== Adenine phosphoribosyltransferase (apt1), Schizosaccharomyces pombe ==

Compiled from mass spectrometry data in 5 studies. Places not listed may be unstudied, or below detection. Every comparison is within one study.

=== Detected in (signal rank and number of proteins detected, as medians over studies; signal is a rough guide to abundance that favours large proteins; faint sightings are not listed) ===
- cultured cells  rank 530 of 2400 (3 studies, 310 to 630)

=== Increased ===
- culture medium of Schizosaccharomyces pombe cells grown in defined synthetic medium for 12 h; phosphate starvation for 12 h vs phosphate-replete medium: 3.6x (n=3)

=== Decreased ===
- Schizosaccharomyces pombe whole-cell lysates; phosphate-free medium for 4 h vs before starvation: 1.5x
- Schizosaccharomyces pombe whole-cell lysates; phosphate-free medium for 8 h vs before starvation: 2.3x
- Schizosaccharomyces pombe whole-cell lysates; phosphate-free medium for 12 h vs before starvation: 2.4x
- Schizosaccharomyces pombe whole-cell lysates; phosphate-free medium for 24 h vs before starvation: 2.7x